TLR4 stimulation and the lipidome of wild-type mouse bone marrow-derived macrophages

Bone marrow-derived macrophages from wild-type C57BL/6J mice were stimulated with a TLR4 ligand for 48 hours and compared with cells that got only a medium change. TLR4, the receptor for bacterial lipopolysaccharide, signals through both MyD88 and TRIF. Lipids were quantified by shotgun lipidomics and normalized to cell number.

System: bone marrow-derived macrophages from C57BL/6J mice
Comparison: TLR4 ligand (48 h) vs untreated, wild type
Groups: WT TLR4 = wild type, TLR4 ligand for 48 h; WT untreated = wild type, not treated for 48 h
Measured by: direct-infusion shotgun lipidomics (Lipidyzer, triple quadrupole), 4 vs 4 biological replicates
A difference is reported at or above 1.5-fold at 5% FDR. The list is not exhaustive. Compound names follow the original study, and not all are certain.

Of 366 compounds compared, 261 were higher and 3 lower in “WT TLR4” than in “WT untreated”.

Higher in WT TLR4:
TG 16:0_31:0: 52-fold, q=8e-12; TG 16:0_30:0: 48-fold, q=3e-11; TG 16:0_33:0: 47-fold, q=8e-12; TG 14:0_32:0: 45-fold, q=8e-12; TG 18:1_31:0: 42-fold, q=4e-12; TG 18:0_31:0: 36-fold, q=6e-11; TG 16:0_33:1: 35-fold, q=5e-12; TG 18:0_33:0: 33-fold, q=8e-12; TG 18:0_30:0: 32-fold, q=8e-12; TG 14:0_34:0: 31-fold, q=1e-11; TG 18:1_30:0: 31-fold, q=1e-10; TG 16:0_35:0: 30-fold, q=8e-12; TG 18:0_33:1: 29-fold, q=1e-11; TG 14:0_34:1: 28-fold, q=8e-12; TG 18:1_33:0: 28-fold, q=9e-12; TG 15:0_34:1: 27-fold, q=2e-10; TG 16:0_36:7: 26-fold, q=3e-11; TG 16:0_32:0: 26-fold, q=8e-12; TG 16:0_35:1: 25-fold, q=8e-12; TG 22:6_34:0: 24-fold, q=1e-11; TG 20:4_34:0: 24-fold, q=8e-12; TG 22:5_34:0: 23-fold, q=1e-09; TG 16:0_32:1: 23-fold, q=1e-11; TG 17:0_32:0: 22-fold, q=5e-11.
TG 14:0_36:1: 21-fold, q=8e-12; TG 15:0_36:1: 20-fold, q=6e-10; TG 18:0_38:5: 20-fold, q=1e-11; TG 16:0_38:5: 20-fold, q=1e-11; TG 22:6_36:1: 20-fold, q=9e-12; TG 16:0_34:0: 19-fold, q=9e-12; TG 18:1_33:1: 19-fold, q=9e-12; TG 16:0_38:4: 19-fold, q=3e-11; TG 22:5_32:0: 18-fold, q=7e-10; TG 18:0_32:0: 18-fold, q=8e-12; TG 17:0_34:0: 18-fold, q=2e-09; TG 16:1_32:0: 18-fold, q=4e-11; TG 14:0_36:2: 18-fold, q=5e-11; TG 20:1_32:0: 18-fold, q=7e-11; TG 18:1_35:0: 18-fold, q=5e-10; TG 16:0_34:1: 18-fold, q=8e-12; TG 18:0_35:1: 17-fold, q=3e-11; TG 20:4_34:1: 16-fold, q=9e-11; TG 18:1_32:0: 16-fold, q=1e-11; TG 16:0_36:0: 16-fold, q=3e-11; TG 22:6_34:1: 16-fold, q=4e-11; TG 20:4_36:1: 16-fold, q=3e-11; TG 16:0_34:2: 16-fold, q=1e-11; TG 18:0_32:1: 16-fold, q=2e-11.
TG 16:0_36:3: 16-fold, q=3e-11; TG 16:0_38:1: 16-fold, q=1e-11; TG 22:5_36:1: 16-fold, q=3e-11; TG 18:1_32:1: 15-fold, q=3e-11; TG 20:4_36:0: 15-fold, q=9e-12; CE 20:1: 15-fold, q=9e-11; TG 16:0_37:1: 15-fold, q=1e-11; TG 18:0_38:4: 14-fold, q=1e-11; TG 16:0_36:1: 14-fold, q=2e-11; TG 18:0_36:3: 14-fold, q=4e-11; TG 22:5_34:1: 14-fold, q=3e-11; TG 17:0_34:1: 14-fold, q=1e-11; CE 14:0: 14-fold, q=9e-11; TG 18:2_34:0: 14-fold, q=2e-10; TG 16:0_36:2: 13-fold, q=3e-11; TG 16:0_37:2: 13-fold, q=6e-10; TG 18:1_38:5: 13-fold, q=9e-11; TG 16:0_35:2: 13-fold, q=3e-11; TG 18:0_34:2: 13-fold, q=5e-11; TG 20:0_34:1: 13-fold, q=8e-09; TG 18:0_34:0: 13-fold, q=7e-11; TG 18:1_35:1: 12-fold, q=3e-11; TG 18:0_34:1: 12-fold, q=2e-11; TG 20:1_32:1: 12-fold, q=3e-10.
TG 16:1_32:1: 12-fold, q=4e-08; TG 16:0_38:2: 12-fold, q=5e-11; TG 16:0_38:3: 12-fold, q=1e-10; TG 20:1_34:1: 12-fold, q=7e-11; TG 18:1_34:0: 12-fold, q=3e-11; TG 17:0_36:1: 12-fold, q=3e-11; TG 18:1_34:1: 12-fold, q=2e-11; TG 16:1_34:1: 11-fold, q=1e-11; TG 18:0_36:0: 11-fold, q=6e-11; TG 16:1_34:0: 11-fold, q=5e-11; TG 18:2_34:1: 11-fold, q=8e-11; TG 18:1_38:4: 11-fold, q=1e-10; TG 18:0_36:1: 11-fold, q=6e-11; TG 20:3_32:0: 11-fold, q=9e-11; TG 18:2_36:1: 11-fold, q=9e-11; TG 18:1_36:0: 11-fold, q=3e-11; TG 18:1_36:1: 11-fold, q=3e-11; TG 18:0_36:2: 11-fold, q=1e-11; TG 20:1_34:0: 11-fold, q=4e-11; CE 18:0: 10-fold, q=3e-10; TG 17:0_36:2: 10-fold, q=7e-10; TG 18:1_36:3: 10-fold, q=7e-11; TG 18:1_34:2: 9.9-fold, q=6e-11; CE 18:1: 9.8-fold, q=6e-10.
TG 16:1_36:1: 9.7-fold, q=6e-10; TG 20:1_36:1: 9.4-fold, q=9e-11; TG 18:0_38:2: 9.1-fold, q=6e-11; TG 17:0_32:1: 9-fold, q=9e-09; TG 18:1_36:2: 8.8-fold, q=4e-11; TG 18:0_38:3: 8.8-fold, q=3e-10; TG 20:1_36:2: 8.4-fold, q=9e-11; TG 18:1_38:3: 8.2-fold, q=4e-11; TG 16:1_36:2: 8.2-fold, q=2e-09; TG 16:1_33:1: 8.1-fold, q=3e-09; TG 18:1_38:2: 7.9-fold, q=1e-10; TG 20:3_34:0: 7.8-fold, q=9e-09; TG 16:1_34:2: 7.7-fold, q=6e-07; TG 20:3_34:1: 7.6-fold, q=9e-10; TG 16:1_36:0: 7.3-fold, q=3e-10; TG 16:1_31:0: 7.3-fold, q=5e-09; TG 20:3_36:1: 6.9-fold, q=2e-10; TG 20:2_34:1: 6.5-fold, q=9e-10; TG 20:2_34:0: 6.4-fold, q=1e-09; CE 16:0: 5.8-fold, q=2e-08; CE 22:5: 5.5-fold, q=4e-07; TG 20:2_36:1: 5.2-fold, q=3e-09; PC 14:0/14:0: 4.6-fold, q=2e-09; TG 20:2_36:2: 4.3-fold, q=2e-06.
CE 22:6: 4.1-fold, q=2e-06; PC 16:0/14:1: 4.1-fold, q=9e-06; CE 16:1: 4.1-fold, q=4e-07; Cer 18:1;O2/24:0: 3.8-fold, q=3e-09; DG 16:0_16:0: 3.7-fold, q=3e-05; TG 12:0_34:1: 3.7-fold, q=2e-08; PE 16:0/18:2: 3.6-fold, q=4e-06; DG 14:0_16:0: 3.5-fold, q=1e-05; PC 17:0/18:1: 3.4-fold, q=6e-09; Cer 18:1;O2/16:0: 3.4-fold, q=2e-08; Cer 18:0;O2/24:0: 3.3-fold, q=1e-06; PE 16:0/22:6: 3.2-fold, q=9e-06; HexCer 18:1;O2/16:0: 3.2-fold, q=8e-08; PC 18:0/20:1: 3.1-fold, q=4e-06; DG 16:0_18:0: 3.1-fold, q=9e-05; PC 18:0/22:6: 3-fold, q=1e-08; PE 17:0/22:5: 3-fold, q=2e-05; Cer 18:1;O2/20:0: 3-fold, q=3e-07; TG 14:1_34:1: 2.9-fold, q=1e-05; Cer 18:1;O2/22:0: 2.9-fold, q=7e-08; CE 20:3: 2.9-fold, q=7e-06; PE 16:0/20:4: 2.9-fold, q=2e-06; PC 16:0/18:2: 2.9-fold, q=7e-09; Cer 18:0;O2/16:0: 2.9-fold, q=6e-06.
Cer 18:1;O2/18:0: 2.9-fold, q=3e-07; PC 14:0/18:1: 2.8-fold, q=2e-08; PE 17:0/20:4: 2.8-fold, q=4e-07; Cer 18:1;O2/24:1: 2.8-fold, q=1e-07; PC 14:0/20:1: 2.8-fold, q=3e-06; PC 20:0/18:1: 2.8-fold, q=4e-06; PE 18:0/18:2: 2.8-fold, q=1e-06; PC 18:0/18:0: 2.8-fold, q=7e-08; PC 18:0/18:2: 2.8-fold, q=1e-08; PC 18:0/18:1: 2.8-fold, q=2e-08; PE 18:0/22:6: 2.7-fold, q=1e-05; PE 18:0/22:4: 2.7-fold, q=9e-07; PC 14:0/18:2: 2.7-fold, q=3e-08; PC 16:0/18:1: 2.7-fold, q=3e-08; PC 18:0/16:1: 2.7-fold, q=2e-07; PE 16:0/22:4: 2.7-fold, q=6e-06; PC 16:0/20:1: 2.7-fold, q=5e-08; PC 16:0/22:6: 2.6-fold, q=7e-08; Hex2Cer 16:0: 2.6-fold, q=0.0002; PC 16:0/20:5: 2.6-fold, q=7e-07; HexCer with a 24:0 acyl chain: 2.6-fold, q=3e-07; PE O-18:0/18:2: 2.6-fold, q=2e-06; PE 18:0/15:0: 2.5-fold, q=5e-06; PC 17:0/16:1: 2.5-fold, q=7e-06.
PC 16:0/22:5: 2.5-fold, q=3e-07; PC 15:0/18:1: 2.5-fold, q=5e-07; PC 16:0/22:4: 2.5-fold, q=1e-06; PE 16:0/16:1: 2.5-fold, q=8e-06; PE 18:0/16:1: 2.5-fold, q=9e-06; PC 14:0/20:4: 2.5-fold, q=2e-07; PC 18:0/22:5: 2.5-fold, q=3e-07; HexCer with a 24:1 acyl chain: 2.5-fold, q=7e-07; PC 17:0/20:4: 2.4-fold, q=4e-06; Cer 18:0;O2/24:1: 2.4-fold, q=0.0009; PE O-16:0/18:0: 2.4-fold, q=0.0004; PE O-18:0/22:6: 2.4-fold, q=4e-05; PE 14:0/18:1: 2.4-fold, q=3e-06; PC 15:0/16:1: 2.4-fold, q=2e-06; TG 12:0_24:0: 2.4-fold, q=6e-06; TG 12:0_36:1: 2.4-fold, q=9e-07; PC 18:0/22:4: 2.3-fold, q=3e-05; PE O-18:0/18:1: 2.2-fold, q=1e-06; PC 16:0/20:4: 2.2-fold, q=6e-07; PE 17:0/18:1: 2.2-fold, q=5e-06; CE 18:2: 2.2-fold, q=4e-05; PE 14:0/16:1: 2.2-fold, q=0.002; PE 18:0/17:0: 2.1-fold, q=5e-05; PC 16:0/18:0: 2.1-fold, q=4e-07.
PC 16:0/20:2: 2.1-fold, q=2e-06; PC 18:1/20:1: 2.1-fold, q=2e-06; PE O-18:0/16:1: 2.1-fold, q=2e-05; PE 18:0/18:1: 2.1-fold, q=3e-06; PE 16:0/18:1: 2.1-fold, q=1e-05; PE O-16:0/18:2: 2-fold, q=0.0002; PC 16:0/16:1: 2-fold, q=6e-06; TG 18:2_35:2: 2-fold, q=2e-06; HexCer 18:1;O2/18:0: 2-fold, q=5e-05; DG 18:0_18:1: 2-fold, q=0.0001; PE 18:1/14:1: 2-fold, q=0.0001; PE P-18:0/22:6: 2-fold, q=0.0001; PE P-18:0/18:0: 2-fold, q=0.0002; PC 16:0/20:3: 2-fold, q=6e-07; PE 18:0/20:4: 2-fold, q=6e-05; Cer 18:1;O2/22:1: 2-fold, q=6e-05; PE O-18:0/18:0: 2-fold, q=4e-05; PC 18:1/14:1: 1.9-fold, q=0.003; HexCer with a 22:0 acyl chain: 1.9-fold, q=7e-06; PC 16:0/18:3: 1.9-fold, q=0.0002; PC 18:0/20:2: 1.9-fold, q=0.0002; PE P-18:0/18:2: 1.9-fold, q=4e-05; PE P-16:0/18:2: 1.9-fold, q=0.0001; SM 18:1;O2/26:0: 1.9-fold, q=8e-06.
CE 20:4: 1.9-fold, q=0.0001; HexCer with a 26:1 acyl chain: 1.9-fold, q=0.005; PC 18:0/20:4: 1.9-fold, q=3e-06; PE O-16:0/16:0: 1.9-fold, q=0.004; PE 18:0/16:0: 1.8-fold, q=5e-05; DG 14:0_18:1: 1.8-fold, q=6e-05; Hex2Cer 24:0: 1.8-fold, q=0.0001; PC 14:0/20:3: 1.8-fold, q=3e-05; PE 18:2/16:1: 1.8-fold, q=0.002; PC 14:0/16:1: 1.8-fold, q=2e-05; PE 18:0/18:0: 1.8-fold, q=4e-05; FA 14:0: 1.8-fold, q=2e-05; HexCer 18:1;O2/20:0: 1.8-fold, q=0.0001; PE P-16:0/22:6: 1.8-fold, q=0.0007; PE O-16:0/22:6: 1.8-fold, q=0.001; PC 16:0/14:0: 1.8-fold, q=2e-05; PC 18:0/14:0: 1.8-fold, q=2e-05; TG 14:1_36:1: 1.8-fold, q=0.0002; LPE 17:0: 1.7-fold, q=0.0002; PE 16:0/20:1: 1.7-fold, q=0.0004; PE 18:2/18:2: 1.7-fold, q=0.002; TG 12:0_36:2: 1.7-fold, q=0.0001; PE 16:0/14:0: 1.7-fold, q=0.002; FA 15:0: 1.7-fold, q=6e-05.
PE 18:0/20:1: 1.7-fold, q=0.0002; LPE 16:0: 1.7-fold, q=0.0002; FA 17:0: 1.7-fold, q=7e-05; PE O-16:0/18:1: 1.7-fold, q=0.0003; FA 12:0: 1.7-fold, q=7e-05; PC 18:0/20:0: 1.7-fold, q=0.0003; PE O-18:0/20:4: 1.7-fold, q=0.0006; PC 18:1/22:6: 1.6-fold, q=0.0002; DG 16:0_18:2: 1.6-fold, q=0.006; PE 16:0/16:0: 1.6-fold, q=0.0008; FA 18:4: 1.6-fold, q=0.0002; FA 20:0: 1.6-fold, q=0.0003; PE P-18:1/18:2: 1.6-fold, q=0.002; DG 16:0_18:1: 1.6-fold, q=0.0008; PE P-18:0/18:1: 1.6-fold, q=0.0002; PE 18:1/16:1: 1.6-fold, q=0.0007; PE O-18:0/22:4: 1.6-fold, q=0.001; PC 18:0/20:3: 1.6-fold, q=3e-05; PE P-14:0/18:1: 1.6-fold, q=0.007; FA 16:0: 1.5-fold, q=0.0004; PE P-16:0/18:1: 1.5-fold, q=0.0007.

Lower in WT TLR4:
PE P-18:1/16:0: 2.4-fold, q=2e-06; PE P-16:0/16:0: 1.6-fold, q=0.001; PE 18:1/20:2: 1.5-fold, q=0.007.

Triacylglycerols dominate the increases, several rising more than 40-fold, consistent with lipid droplet accumulation in activated macrophages. Species that fall include the plasmalogen PE P-18:1/16:0.